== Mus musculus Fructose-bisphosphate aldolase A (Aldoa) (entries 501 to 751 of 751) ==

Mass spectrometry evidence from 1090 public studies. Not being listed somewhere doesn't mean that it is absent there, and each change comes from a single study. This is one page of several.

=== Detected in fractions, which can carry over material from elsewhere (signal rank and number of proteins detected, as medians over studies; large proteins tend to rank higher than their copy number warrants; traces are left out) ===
* 4T1 cells, microvesicles [rank 52 of 460 (1 study)]
* hippocampus, plaque penumbra 1 [rank 46 of 360 (1 study)]
* brown adipocytes, mitochondria [rank 150 of 3200 (1 study)]
* hepatocytes, culture medium [rank 100 of 1400 (1 study)]
* T cells, extracellular vesicles [rank 69 of 620 (1 study)]
* 4T1 cells, big extracellular vesicles [rank 70 of 620 (1 study)]
* RAW264.7 cells, extracellular vesicles [rank 86 of 930 (1 study)]
* embryonic stem cells, nuclear extract [rank 160 of 3200 (2 studies, 29 to 290)]
* brain, myelin [rank 72 of 640 (5 studies, 19 to 86)]
* pancreatic cancer cell lines, culture medium [rank 73 of 650 (1 study)]
* B16-F10 cells, extracellular vesicles [rank 110 of 1400 (2 studies, 84 to 130)]
* dermal fibroblasts, culture medium [rank 67 of 510 (3 studies, 55 to 130)]
* testis, 80S ribosomes [rank 120 of 1400 (1 study)]
* hepatic stellate cells, membranes [rank 200 of 3900 (1 study)]
* GT1-7 cells, mitochondria [rank 190 of 3400 (1 study)]
* pancreas, soluble fraction [rank 200 of 4000 (1 study)]
* epiblast stem cells, chromatin [rank 210 of 4000 (1 study)]
* kidney, ribosomes [rank 59 of 310 (1 study)]
* B16-F1R2 cells, extracellular vesicles [rank 130 of 1500 (1 study)]
* C2C12 cells, extracellular vesicles [rank 80 of 540 (1 study)]
* pancreatic stellate cells, culture medium [rank 58 of 260 (1 study)]
* hippocampus, senile plaques [rank 58 of 250 (1 study)]
* dental epithelium, cytoplasm [rank 100 of 790 (1 study)]
* hepatic stellate cells, cytosol [rank 200 of 3100 (1 study)]
* B16-F1 cells, extracellular vesicles [rank 140 of 1500 (1 study)]
* brown adipose tissue, mitochondria [rank 130 of 1200 (5 studies, 94 to 200)]
* brain and spinal cord, myelin [rank 250 of 4400 (1 study)]
* urinary bladder, integral membranes [rank 160 of 1800 (1 study)]
* embryonic fibroblasts, chromatin gradient fraction 4 [rank 170 of 1900 (1 study)]
* AML12 cells, extracellular vesicles [rank 61 of 240 (1 study)]
* lung, insoluble fraction [rank 180 of 2000 (1 study)]
* RAW264.7 cells, exosomes [rank 120 of 790 (1 study)]
* J774 macrophages, light membranes [rank 230 of 3100 (1 study)]
* heart, integral membranes [rank 140 of 1100 (1 study)]
* TKE2 cells, extracellular vesicles [rank 140 of 1200 (1 study)]
* brain, amyloid plaques [rank 100 of 610 (1 study)]
* reprogrammed hepatocytes, culture medium [rank 170 of 1700 (1 study)]
* MC3T3-E1 osteoblasts, extracellular vesicles [rank 110 of 650 (1 study)]
* lung, integral membranes [rank 200 of 2200 (1 study)]
* cerebral cortex, synaptic membranes [rank 150 of 1100 (1 study)]
* tail tendon, high salt/SDS extract [rank 150 of 1100 (1 study)]
* brain, nucleus [rank 180 of 1600 (2 studies, 29 to 330)]
* cultured cancer cell lines, extracellular vesicles [rank 170 of 1400 (1 study)]
* liver, cytoplasm [rank 370 of 6600 (1 study)]
* heart, mitochondria [rank 160 of 1300 (9 studies, middle half 140 to 200)]
* Engelbreth-Holm-Swarm sarcoma, extracellular matrix [rank 190 of 1600 (1 study)]
* liver, post-nuclear supernatant [rank 290 of 3800 (1 study)]
* iKras PDAC cells, RNA-bound proteins (OOPS interface) [rank 220 of 2200 (1 study)]
* MIN6 cells, extracellular vesicles [rank 150 of 1100 (1 study)]
* mouse embryonic fibroblasts, extracellular vesicles [rank 94 of 380 (1 study)]
* RAW264.7 osteoclast-like cells, extracellular vesicles [rank 120 of 610 (1 study)]
* brain microvessels, microvascular fragments [rank 470 of 9100 (1 study)]
* bronchoalveolar lavage fluid, extracellular vesicles [rank 91 of 330 (1 study)]
* induced regulatory T cells, cell surface [rank 250 of 2400 (1 study)]
* bone marrow-derived macrophages, phagosomes [rank 240 of 2100 (1 study)]
* RAW264.7 cells, phagosomes [rank 280 of 2800 (1 study)]
* Melan-A cells, extracellular vesicles [rank 150 of 830 (1 study)]
* placenta, extracellular vesicles [rank 190 of 1200 (1 study)]
* kidney, extracted fraction [rank 280 of 2300 (1 study)]
* brain, peptide fraction (molecular weight cut-off filtrate) [rank 150 of 630 (1 study)]
* embryonic stem cells, ribosome pellet [rank 160 of 730 (1 study)]
* early differentiated embryonic stem cells, chromatin [rank 390 of 4200 (1 study)]
* K7M2 cells, extracellular vesicles [rank 180 of 700 (1 study)]
* B16-F10 cells, protein aggregates [rank 250 of 1400 (1 study)]
* liver, membranes [rank 420 of 3500 (1 study)]
* pluripotent stem cells, chromatin [rank 530 of 5600 (1 study)]
* embryonic stem cells, acid-extracted histones [rank 250 of 1200 (1 study)]
* hippocampus, autophagic vesicles [rank 330 of 1800 (1 study)]
* blood plasma, extracellular vesicles [rank 280 of 1200 (2 studies, 130 to 420)]
* bone marrow-derived dendritic cells, phagosomes [rank 380 of 2300 (1 study)]
* C2C12 cells, nucleus [rank 620 of 5800 (1 study)]
* embryonic stem cells, ribosome-associated proteins [rank 220 of 730 (1 study)]
* adipocytes, extracellular vesicles [rank 350 of 1800 (1 study)]
* embryonic stem cells, nucleus [rank 540 of 4200 (3 studies, 28 to 730)]
* embryonic stem cells, chromatin [rank 520 of 3900 (4 studies, 290 to 1100)]
* skeletal muscle, mitochondria [rank 280 of 1000 (1 study)]
* embryonic stem cells, mitotic chromosomes [rank 510 of 3100 (1 study)]
* spleen, integral membranes [rank 430 of 2200 (1 study)]
* liver, extracellular vesicles [rank 340 of 1400 (1 study)]
* liver, extracellular matrix [rank 500 of 2800 (1 study)]
* embryonic stem cells, cell surface [rank 300 of 1000 (1 study)]
* embryonic fibroblasts, chromatin gradient fraction 2 [rank 490 of 1900 (1 study)]
* liver, nuclear extract [rank 930 of 6500 (1 study)]
* lung, extracellular vesicles [rank 600 of 2600 (1 study)]
* kidney, integral membranes [rank 510 of 1700 (1 study)]
* primary hepatocytes, culture medium [rank 830 of 2900 (1 study)]

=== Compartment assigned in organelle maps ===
* cytosol [E14TG2a cells, RAW264.7 cells]

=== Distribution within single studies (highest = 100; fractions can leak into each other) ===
* skeletal muscle 100, telencephalon 22, heart 20, cerebellum 18, down to spleen 12
* spleen 100, thymus 55, lung 39, kidney 29
* 4-cell embryo 100, late 2-cell embryo 93, morula 84, late 1-cell embryo 81, down to blastocyst 44
* skeletal muscle 100, muscle-tendon junction 75, tendon 27
* cultured microglia 100, BV-2 cells 46, microglia 15
* brain 100, kidney 32, liver 15
* skeletal muscle 100, heart 14, brain 7, bone marrow 6, down to liver 1
* fractions of neural stem cells: cytosol 100, whole 51, nucleus 7
* rod photoreceptors 100, cone photoreceptors 85, retina 42
* fractions of 4T1 cells: 2800 g pellet 100, large extracellular vesicles 84, motile vesicles 60, blebbisomes 49, down to small extracellular vesicles 36

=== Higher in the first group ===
* obese vs lean mice, SEC-isolated AdEVs [adipocyte-derived extracellular vesicles from epididymal white adipose tissue of male C57BL/6J mice, isolated by size-exclusion chromatography]: 2.6× (n=4)
* day 17 vs day 15 [amniotic fluid of mouse fetuses]: 2.3× (n=3)
* TLR9 ligand added vs none, in wild-type B cells stimulated with anti-IgM and anti-CD40 [splenic CD23+ B cells from mice, purified and stimulated in vitro]: 2× (n=4)
* TLR9 ligand added vs none, in Rock1 knockout B cells stimulated with anti-IgM and anti-CD40 [splenic CD23+ B cells from mice, purified and stimulated in vitro]: 2.1× (n=4)
* anti-CD40 + IL-4 (40 h) vs naive [B cells purified from lymph nodes of adult C57BL/6 mice]: 1.9× (n=3)
* anti-IgM (40 h) vs naive [B cells purified from lymph nodes of adult C57BL/6 mice]: 1.6× (n=3)
* anti-IgM + anti-CD40 (40 h) vs naive [B cells purified from lymph nodes of adult C57BL/6 mice]: 2.4× (n=3)
* anti-IgM + anti-CD40 + IL-4 (40 h) vs naive [B cells purified from lymph nodes of adult C57BL/6 mice]: 2.8× (n=3)
* anti-IgM + IL-4 (40 h) vs naive [B cells purified from lymph nodes of adult C57BL/6 mice]: 2.6× (n=3)
* Candida albicans infection vs naive, in wild-type mice [blood plasma of C57BL/6J wild-type mice]: 23× (n=6)
* yeast infection (72 h) vs naive, in wild-type mice [blood plasma of 8-week-old C57BL/6J wild-type mice]: 23× (n=6)
* 5 days after Trypanosoma brucei brucei infection vs before infection, in haptoglobin-knockout mice [blood plasma of haptoglobin-knockout mice]: 3.1× (n=4)
* 12 days after Trypanosoma brucei brucei infection vs before infection, in control Black mice [blood plasma of C57BL/6 (Black) mice]: 1.7× (n=3)
* 12 days after Trypanosoma brucei brucei infection vs before infection, in haptoglobin-knockout mice [blood plasma of haptoglobin-knockout mice]: 1.8× (n=3)
* malaria-associated ARDS at 7 days post-infection vs uninfected control [serum of adult male DBA/2 mice]: 7.6× (n=4)
* malaria-associated ARDS at 9 days post-infection vs uninfected control [serum of adult male DBA/2 mice]: 6.3× (n=4)
* malaria-associated ARDS at 7 days post-infection vs uninfected control [TCA/acetone-precipitated serum of adult male DBA/2 mice]: 5.6× (n=4)
* 4 weeks vs 1 week of age [brain of C57BL/6J mice]: 3.9× (n=9)
* LPS (48 h) vs unchallenged, wild type mice [bronchoalveolar lavage fluid of mice]: 2×
* LPS (48 h) vs unchallenged, mannose receptor knockout mice [bronchoalveolar lavage fluid of mice]: 2.6×
* cold (6 °C) for 7 days vs thermoneutrality (30 °C) [crude mitochondrial fraction from brown adipose tissue of adult mice]: 2× (n=3)
* 24 h anti-CD3/CD28 activation vs resting, wild type [naive CD4 T cells sorted from lymph nodes of mice]: 1.6× (n=3)
* 18 months vs 3 months of age, A30P transgenic [cerebrospinal fluid of mice]: 1.7× (n=6)
* hypoxia (2% O2, 48 h) vs normoxia (20% O2) [mouse E14 embryonic stem cells cultured without feeders]: 1.8× (n=2)
* hypoxia (2% O2, 7 days) vs normoxia (20% O2) [mouse E14 embryonic stem cells cultured without feeders]: 2.1× (n=2)
* catalytic-mutant LSD1 (A540E/K662A) rescue vs Lsd1 knockout [mouse CCE embryonic stem cells]: 1.5× (n=4)
* 2'-fucosyllactose supplementation vs none, both on a high-fat diet [faeces of mice]: 2.7× (n=9)
* RDEB vs wild type, 3-4 weeks old [forepaws of mice]: 1.9× (n=3)
* heterozygous Chchd10 mutant knock-in vs wild type [heart tissue of mice]: 1.4× (n=4)
* day 4 neutrophils vs day 0 progenitors, control cells [neutrophils differentiated from mouse Hoxb8 cells for 4 days vs mouse Hoxb8 cell-derived progenitors, before differentiation]: 2× (n=3)
* differentiated enterocyte-like state (Wnt inhibition with IWP-2) vs crypt-like state (Wnt stimulation with CHIR99021) [culture medium of mini-gut organoids grown from mouse Lgr5+ intestinal stem cells]: 2× (n=2)
* postnatal day 1 vs embryonic day 15.5, wild type [whole lenses of postnatal day 1 C57BL/6J mice vs whole lenses of embryonic day 15.5 C57BL/6J mice]: 1.5× (n=3)
* Apc/Smad4 intestinal cancer cachexia vs wild-type littermates, females [liver of C57BL/6N-background mice]: 1.8× (n=2)
* Apc/Smad4 intestinal cancer cachexia vs wild-type littermates, males [liver of C57BL/6N-background mice]: 1.5× (n=2)
* high-fat diet vs regular chow diet, 6 months [liver of Ldlr-deficient mice]: 1.8× (n=6)
* liver-specific Lonp1 knockout vs wild type [liver of mice]: 2.4× (n=3)
* hepatocyte-specific Atg7 knockout vs control [cytoplasmic fraction of livers from 3-month-old C57BL/6 mice]: 1.6×
* long-acting glucagon analogue vs vehicle, chow diet [liver of mice]: 1.6× (n=4)
* 450 mOsm/l medium vs 350 mOsm/l control, both at 37 °C [quiescent primary lung fibroblasts from mice, grown to confluence in culture]: 1.3× (n=2)
* APP NL-G-F knock-in vs wild type, 12 months old [CD11b-positive microglia isolated from cerebrum of mice]: 1.9× (n=3)
* monocytic MDSC vs TAM [purified monocytic myeloid-derived suppressor cells differentiated ex vivo from bone marrow of C57BL/6 mice vs ex vivo differentiated bone marrow-derived myeloid cells of C57BL/6 mice cultured in B16F0-MCSF conditioned medium]: 1.9× (n=3)
* anoxia vs normoxia, both in soft collagen matrix [NIH 3T3 mouse fibroblasts embedded in 3D collagen type I matrices]: 1.5× (n=3)
* postnatal day 5 vs day 2 [oocytes isolated from mouse ovaries]: 4.3× (n=6)
* 24 h 2D culture of primary hepatocytes vs whole liver [primary hepatocytes isolated from liver of adult male C57BL/6NTac mice and 2D-cultured vs liver of adult male C57BL/6NTac mice]: 3.1× (n=8)
* IFN-γ activation vs resting [phagosomes isolated from RAW264.7 mouse macrophages]: 4.1× (n=3)
* round spermatids vs late diplotene spermatocytes [sorted male germ cells from mouse testis]: 2× (n=3)
* activated (CD11a-positive) vs control (CD11a-negative) CD4+ T cells, in wild-type mice [flow-sorted splenic CD4+ T cells from Plasmodium chabaudi-infected mice at day 6 of infection]: 1.6× (n=3)
* cold (5 °C) vs thermoneutral (30 °C), 3 weeks [subcutaneous white adipose tissue of male C57BL/6J mice]: 2.3× (n=5)
* corneal abrasion (18 h) vs basal, in Pax6+/- mutant mice [tears of adult male mice]: 2.1× (n=5)

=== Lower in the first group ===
* blastocyst vs full-grown oocyte [blastocysts from C57BL/6J female x PWK/PhJ male mice, cultured in vitro from 8-cell embryos vs full-grown oocytes of C57BL/6J female mice]: 1.5× (n=2)
* high-fat diet vs chow diet, both without exercise [blood plasma of male C57BL/6J mice]: 2.1× (n=11)
* CD3/CD28 activation for 24 h vs non-stimulated, empty vector [primary CD4+ T cells from mice transduced with an empty vector]: 1.7× (n=4)
* CD3/CD28 activation for 48 h vs non-stimulated, empty vector [primary CD4+ T cells from mice transduced with an empty vector]: 1.8× (n=4)
* NAE1 knockout vs wild type [activated CD8+ T cells from mice]: 1.6× (n=4)
* neonatal vs normal-hearing adult [cochleae of male BALB/c mice vs cochleae of adult male BALB/c mice]: 2.3× (n=3)
* CRM12 C. rodentium-attached cells (6 dpi) vs uninfected [EpCAM+ colonic epithelial cells sorted from distal colon of C57BL/6 mice]: 1.5× (n=3)
* C. rodentium-attached vs non-attached cells, CRM12 infection at 6 dpi [EpCAM+ colonic epithelial cells sorted from distal colon of C57BL/6 mice]: 1.3× (n=3)
* CYLD-deficient vs wild-type, day 3 of reprogramming [mouse embryonic fibroblasts and early iPSC colonies during reprogramming with Yamanaka factors]: 2.1× (n=3)
* CYLD-deficient vs wild-type, day 4 of reprogramming [mouse embryonic fibroblasts and early iPSC colonies during reprogramming with Yamanaka factors]: 3.8× (n=3)
* RAPIDASH eluate vs sucrose cushion pellet [ribosome-associated proteins enriched by RAPIDASH from mouse E14 embryonic stem cells vs ribosome-containing sucrose cushion pellet from mouse E14 embryonic stem cells]: 1.8× (n=3)
* 8 weeks high-fat diet vs 8 weeks regular chow [epididymal visceral white adipose tissue of mice]: 1.9× (n=5)
* 4 weeks high-fat diet then 4 weeks chow vs 8 weeks regular chow [epididymal visceral white adipose tissue of mice]: 1.6× (n=5)
* COX10 knockout vs wild type [gastrocnemius muscle of adult male mice]: 2.5× (n=3)
* Ssbp1 knockout vs control [ultrapure mitochondria isolated from hearts of 17-week-old mice]: 1.5× (n=5)
* hypoxia (10% O2) 48 h vs normoxia [mouse HL-1 cardiomyocyte cells]: 1.5× (n=3)
* wild-type Citrobacter rodentium infection vs uninfected [intestinal epithelial cells isolated from the colon of mice]: 1.7× (n=2)
* postnatal day 30 vs postnatal day 1, wild type [whole lenses of postnatal day 30 C57BL/6J mice vs whole lenses of postnatal day 1 C57BL/6J mice]: 1.5× (n=3)
* lanifibranor (30 mg/kg, 21 days) vs vehicle [liver of female Lal-/- (lysosomal acid lipase-deficient) mice]: 1.5× (n=4)
* p62 T352A knock-in vs p62 wild type, both with hepatocyte Atg7 knockout [cytoplasmic fraction of livers from 3-month-old C57BL/6 mice]: 1.6×
* 32 °C vs 37 °C, both in 350 mOsm/l medium [quiescent primary lung fibroblasts from mice, grown to confluence in culture]: 1.3× (n=2)
* lorlatinib vs DMSO [mouse lung tumor-derived cells expressing Eml4-Alk variant 1]: 1.7× (n=4)
* tirapazamine-resistant subline (kept in 5 µM tirapazamine) vs parental line [mouse MH22a hepatoma cells]: 1.3× (n=3)
* cycloheximide vs control [mouse NIH/3T3 fibroblasts]: 1.8× (n=4)
* Pkp2 conditional knockout vs control [right ventricle of mice]: 1.5× (n=5)

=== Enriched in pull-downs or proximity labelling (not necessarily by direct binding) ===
* doxycycline-induced V2 complementation vs no doxycycline [BiCAP GFP-trap pull-downs of FAM134B1-Venus fragment complexes from C2C12 myotubes]: 2.2× (n=4)
* wild-type bait pull-down vs control pull-down [affinity pull-downs from cultured mouse cells]: 2.1× (n=3)
* TUBA4A pull-down vs GFP alone [affinity pull-downs from cultured mouse cells]: 7.4× (n=8)
* MBD3-3xFLAG pull-down vs untagged control pull-down [anti-FLAG pull-downs from nuclear extract of mouse epiblast stem cells]: quantified only in MBD3-FLAG (n=3)
* EGFP-Fis1 pull-down vs EGFP-OMP25 pull-down [anti-GFP pull-downs from mouse fibroblasts expressing EGFP-tagged bait]: 8.1× (n=3)
* cilia-targeted BioID2 vs BioID2 alone, both wild type [streptavidin pull-downs from biotin-labelled mouse IMCD3 cells]: 2.6× (n=6, technical repeats)
* cilia-targeted BioID2 vs BioID2 alone, in Dlg1 knockout cells [streptavidin pull-downs from mouse IMCD3 cells expressing BioID2 fusion constructs]: 2.6× (n=6, technical repeats)
* RACK2 pull-down vs beads without RACK2, both with 10 uM KIKIC peptide [pull-downs with avidin beads from mouse liver lysate]: 3.1× (n=2)
* APEX2 labeling vs APEX2-negative control [streptavidin pull-downs from medial forebrain bundle of adult mice with APEX2 expressed in dopaminergic neurons]: 3× (n=4)
* APEX2-CCNF biotinylation with biotin-phenol vs without biotin-phenol [streptavidin pull-downs from mouse N2a cells stably expressing myc-APEX2-CCNF]: 7.7× (n=3)
* TMEM192-3xHA anti-HA LysoIP vs untagged background, cells expressing human APOE3 [anti-HA lysosome immunoprecipitates from mouse Neuro-2a neuroblastoma cells]: 11× (n=3)
* TMEM192-3xHA anti-HA LysoIP vs untagged background, cells expressing human APOE4 [anti-HA lysosome immunoprecipitates from mouse Neuro-2a neuroblastoma cells]: 6.7× (n=3)
* B2 SINE 5' fragment RNA pull-down vs biotin-only pull-down [sciatic nerve axoplasm of mice, pulled down with biotinylated RNA]: 4.2× (n=3)
* B2 SINE 3' fragment RNA pull-down vs biotin-only pull-down [sciatic nerve axoplasm of mice, pulled down with biotinylated RNA]: 3× (n=3)
* APEX2 labeling vs APEX2-negative control [streptavidin pull-downs from striatum of adult mice with APEX2 expressed in dopaminergic neurons]: 6.6× (n=4)
* ASZ1 pull-down vs IgG control [anti-IgG and anti-ASZ1 immunoprecipitates from adult wild-type mouse testis]: quantified only in ASZ1 IP (n=2)

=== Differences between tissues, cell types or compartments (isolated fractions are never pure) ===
* big EVs vs small EVs [Mus musculus 4T1 cells]: 1.6× lower (n=3)
* MoVes vs small EVs [extracellular vesicles from mouse 4T1 breast cancer cells]: 1.9× higher (n=3)
* MoVes vs large EVs [extracellular vesicles from mouse 4T1 breast cancer cells]: 1.6× lower (n=3)
* MDVs vs parental mitochondria, PINK1 wild-type [Mus musculus brain]: 3.9× lower (n=3)
* MDVs vs parental mitochondria, PINK1 knockout [Mus musculus brain]: 5.4× lower (n=3)
* brain capillary fraction vs whole brain lysate [Mus musculus]: 5.6× lower (n=4)
* isolated brain endothelial cells vs full brain tissue [Mus musculus]: 5.6× lower (n=4)
* cerebellum vs hippocampus, males [Mus musculus synaptic membranes]: 1.6× lower (n=4)
* GFP-positive interneurons vs GFP-negative cells, both from sham mice [Mus musculus]: 1.6× lower (n=6)
* GFP-positive interneurons vs GFP-negative cells, both sham [Mus musculus]: 1.8× lower (n=6)
* cTECs vs mTECs [Mus musculus]: 1.4× higher (n=3)
* BFP-positive vs reporter-negative cells [FACS-sorted cells from mouse embryonic stem cell-derived gastruloids]: 1.7× higher (n=3)
* heart vs skeletal muscle [Mus musculus]: 4.8× lower (n=4)
* kidney vs brain [Mus musculus]: 1.8× lower (n=2)
* kidney vs brain [Mus musculus]: 3.2× lower (n=2)
* kidney vs liver, ZT4 [Mus musculus nuclear extract]: 8.2× higher (n=3)
* kidney vs liver, ZT7 [Mus musculus nuclear extract]: 8.9× higher (n=3)
* kidney vs liver, ZT10 [Mus musculus nuclear extract]: 1.9× higher (n=3)
* abscess vs cortex, 4 days post infection [Mus musculus]: 2× higher (n=3)
* left atrium vs left ventricle [heart tissue of mice]: 1.6× lower (n=3)
* lobule layer 8 vs lobule layer 1 [hepatocytes sorted by CD73 and E-cadherin from mouse liver]: 1.6× higher (n=5)
* liver vs brain [Mus musculus]: 1.5× lower (n=2)
* liver vs brain [Mus musculus]: 6.6× lower (n=2)
* lung vs liver [Mus musculus membranes]: 1.6× higher (n=3)
* lung vs liver, ZT7 [Mus musculus nuclear extract]: 14× higher (n=3)
* lung vs liver, ZT10 [Mus musculus nuclear extract]: 2.1× higher (n=3)
* mesangial cells vs endothelial cells [Mus musculus]: 1.5× higher (n=5)
* nucleus vs whole cell input [mouse neural stem cells]: 6.9× lower (n=4)
* nucleus vs cytosol [mouse neural stem cells]: 13× lower (n=4)
* sorted mast cells vs total peritoneal exudate cells [Mus musculus]: 1.6× higher (n=6)
* posterior PSM vs anterior PSM [Mus musculus]: 1.6× higher (n=3)
* right atrium vs right ventricle [heart tissue of mice]: 1.5× lower (n=3)
* type IIb vs type I fibers [myosin-heavy-chain-immunolabeled, laser-microdissected skeletal muscle fibers from soleus and tibialis anterior of wild-type mice]: 4.6× higher (n=15)
* type IIx vs type I fibers [myosin-heavy-chain-immunolabeled, laser-microdissected skeletal muscle fibers from soleus and tibialis anterior of wild-type mice]: 2.9× higher (n=13)
* type IIx vs type IIb fibers [myosin-heavy-chain-immunolabeled, laser-microdissected skeletal muscle fibers from soleus and tibialis anterior of wild-type mice]: 1.6× lower (n=13)
* epithelial cell-enriched fraction vs whole jejunum tissue [Mus musculus]: 2.3× lower (n=9)
* TIS vs parental cell lysate [Mus musculus T-cell blasts]: 2.7× higher (n=3)
* exosomes vs parental cell lysate [Mus musculus T-cell blasts]: 3.2× higher (n=3)
* TIS vs parental cell lysate [Mus musculus T-cell blasts]: 3.2× higher (n=3)
* tendon vs central muscle [soleus muscle of mice, dissected into parts]: 3.8× lower (n=4)
* tendon vs muscle-tendon junction [soleus muscle of mice, dissected into parts]: 2.9× lower (n=4)
* thymus vs spleen [Mus musculus]: 2.1× lower (n=3)

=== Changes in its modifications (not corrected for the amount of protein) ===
* K111 ubiquitylation (GlyGly on lysine) (P05064): MuRF1 overexpression vs empty vector control [tibialis anterior muscle of adult C57BL/6 mice electroporated with plasmid]: 1.6× lower (n=4)
* S272 phosphorylation (P05064): 32 °C vs 37 °C, both in 350 mOsm/l medium [quiescent primary lung fibroblasts from mice, grown to confluence in culture]: 2.1× lower (n=2)
* S36 phosphorylation (P05064): JAK2 V617F vs wild-type JAK2, both untreated [mouse Ba/F3 pro-B cells expressing JAK2]: 12× higher (n=4)
* S36 phosphorylation (P05064): EPO vs untreated, wild-type JAK2 [mouse Ba/F3 pro-B cells expressing JAK2]: 27× higher (n=4)
* S36 phosphorylation (P05064): ruxolitinib and EPO vs EPO alone, wild-type JAK2 [mouse Ba/F3 pro-B cells expressing JAK2]: 1.6× lower (n=4)
* S36 phosphorylation (P05064): Ybx1 shRNA knockdown vs non-targeting shRNA [mouse Ba/F3 pro-B cells expressing JAK2 V617F]: 1.6× lower (n=4)
* S36 phosphorylation (P05064): quizartinib (24 h) vs untreated [mouse Ba/F3 cells expressing FLT3-ITD with the insertion in the juxtamembrane domain]: 1.7× higher (n=4)
* S36 phosphorylation (P05064): ErbB2 knock-in with ERRα knockout vs wild type [hearts of 15-week-old male FVB mice]: 7.9× higher (n=5)
* S39 phosphorylation (P05064): quizartinib (24 h) vs untreated [mouse Ba/F3 cells expressing FLT3-ITD with the insertion in the juxtamembrane domain]: 2× higher (n=4)
* S39 phosphorylation (P05064): 32 °C vs 37 °C, both in 350 mOsm/l medium [quiescent primary lung fibroblasts from mice, grown to confluence in culture]: 1.4× lower (n=2)
* S46 phosphorylation (P05064): dexamethasone vs untreated, both insulin-stimulated [mouse 3T3-L1 adipocytes differentiated in culture]: 1.6× higher (n=4)
* S46 phosphorylation (P05064): TNF vs untreated, both insulin-stimulated [mouse 3T3-L1 adipocytes differentiated in culture]: 1.6× lower (n=4)
* S46 phosphorylation (P05064): dexamethasone vs untreated, both unstimulated [mouse 3T3-L1 adipocytes differentiated in culture]: 1.6× higher (n=4)
* S46 phosphorylation (P05064): quizartinib (24 h) vs untreated [mouse Ba/F3 cells expressing FLT3-ITD with the insertion in the juxtamembrane domain]: 1.9× higher (n=4)
* S46 phosphorylation (P05064): 32 °C vs 37 °C, both in 350 mOsm/l medium [quiescent primary lung fibroblasts from mice, grown to confluence in culture]: 1.5× lower (n=2)
* S46 phosphorylation (P05064): day 3 vs day 1 after plating, Erk1 R84H [mouse NIH3T3 cell clones stably expressing human Erk1]: 5.9× higher (n=3)
* S46 phosphorylation (P05064): day 3 vs day 1 after plating, Erk1 R84S [mouse NIH3T3 cell clones stably expressing human Erk1]: 3.5× higher (n=3)
* T52 phosphorylation (P05064): pilocarpine-induced status epilepticus vs mock treatment, both 4 h after, diazepam given to both [hippocampus of adult male C57BL/6N mice]: 1.4× higher (n=4)
* T9 phosphorylation (P05064): JAK2 V617F vs wild-type JAK2, both untreated [mouse Ba/F3 pro-B cells expressing JAK2]: quantified only in V617F untreated (n=4)
* T9 phosphorylation (P05064): ruxolitinib and EPO vs EPO alone, wild-type JAK2 [mouse Ba/F3 pro-B cells expressing JAK2]: 1.5× lower (n=4)
* Y5 phosphorylation (P05064): TNF vs untreated, both insulin-stimulated [mouse 3T3-L1 adipocytes differentiated in culture]: 2.5× lower (n=4)
* Y5 phosphorylation (P05064): Fgfr2 lacking exon 18 fused to Bicc1 vs full-length Fgfr2 fused to Bicc1 [mouse NMuMG mammary epithelial cells stably expressing the indicated construct]: 3.6× higher (n=3)